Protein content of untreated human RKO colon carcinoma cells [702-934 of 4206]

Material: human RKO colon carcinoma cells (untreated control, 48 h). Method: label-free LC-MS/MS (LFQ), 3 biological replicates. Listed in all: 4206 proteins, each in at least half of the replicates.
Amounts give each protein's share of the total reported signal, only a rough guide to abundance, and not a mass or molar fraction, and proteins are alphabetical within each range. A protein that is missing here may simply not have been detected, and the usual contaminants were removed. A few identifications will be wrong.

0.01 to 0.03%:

  ACADVL
  ACIN1
  ACSL1
  ACSL3
  ACTR1A
  ACTR2
  AFG3L2
  AIMP1
  ALDH7A1
  ALDOC
  ANXA11
  ANXA4
  ANXA7
  APEH
  APRT
  ATOX1
  ATP5PO
  ATP6V1A
  B2M
  BAZ1B
  BLMH
  BLTP3A
  CAPG
  CAPNS1
  CARS1
  CCAR2
  CCDC124
  CCDC47
  CDK2
  CHORDC1
  CKAP4
  CLUH
  CNN2
  CNN3
  COMT
  COPE
  COPS5
  CPSF6
  CRYZ
  CSNK2A2
  CTNNA1
  CTNNB1
  CYCS
  DARS1
  DDX18
  DDX19A
  DDX42
  DDX47
  DLST
  DNAJC7
  DNAJC8
  DNMT1
  DNTTIP2
  DPP3
  DYNC1LI1
  ECH1
  EEF1E1
  EFHD2
  EIF1
  EIF1AX/EIF1AY
  EIF2A
  EIF3F
  EIF3K
  EIF3M
  EIF4A2
  EIF4B
  ELAVL1
  ELOB
  EPHA2
  ERO1A
  ESD
  ETF1
  ETFB
  FAM120A
  FDXR
  FKBP11
  G3BP2
  GAPVD1
  GDI1
  GEMIN5
  GLOD4
  GNAS
  GRHPR
  GRSF1
  GSR
  GSS
  H2AC6/H2AC25/H2AC4
  H3-7
  HDGF
  HDHD5
  HGH1
  HK2
  HMGA1
  HMOX2
  HNRNPUL1
  HNRNPUL2
  HSDL2
  LASP1
  LCP1
  LONP1
  LRRC47
  LYPLA1
  MANF
  MAP1B
  MAPK1
  MAPRE2
  MARCKSL1
  MCMBP
  ME2
  METAP2
  MTA2
  MTHFD1L
  NAA15
  NCBP1
  NHERF1
  NPLOC4
  NPM3
  NSF
  NUDCD1
  NUP107
  NUP155
  PABPC4
  PCMT1
  PDAP1
  PDCD11
  PEA15
  PFDN4
  PFKM
  PGRMC1
  PLS3
  PMPCB
  PNN
  PNPT1
  POLR1C
  POLR2B
  PPAT
  PPP2CA
  PRMT1
  PRMT5
  PRPF6
  PRR14L
  PSAP
  PSIP1
  PSMB2
  PSMB5
  PSMB6
  PSMD14
  PSMD4
  PSMD8
  PTGES2
  PTPN1
  PYCR1
  PYGL
  QDPR
  RAB1B
  RAB5C
  RAC1
  RALY
  RBM3
  RBM4
  RBM8A
  RCC2
  RCN2
  RFC4
  RHOA
  RIF1
  RPL30
  RPL36
  RPRD1B
  RPS15
  RPS24
  RPS26/RPS26P11
  RPS29
  RRP12
  RTRAF
  S100A6
  SAP18
  SAR1A
  SARNP
  SART3
  SCP2
  SEC16A
  SEC22B
  SEPHS1
  SEPTIN7
  SH3BGRL3
  SLC1A5
  SLC2A3
  SLIRP
  SMC4
  SMPD4
  SNRNP70
  SNRPA1
  SNRPD1
  SNRPE
  SON
  SORD
  SRP54
  SRP9
  SRSF10
  SRSF6
  SRSF9
  SURF4
  TAGLN
  TARDBP
  TCEA1
  TPD52
  TPM1
  TPM2
  TPP2
  TRIP6
  TSFM
  TSR1
  TUBA4A
  TWF1
  TWF2
  TXLNG
  TXNDC17
  UBA6
  UBE2V2
  UBXN1
  UGDH
  UGGT1
  UHRF1
  UQCRFS1/UQCRFS1P1
  UQCRH
  UROD
  USP10
  USP47
  VAT1
  WDR12
  XPO5
  ZYX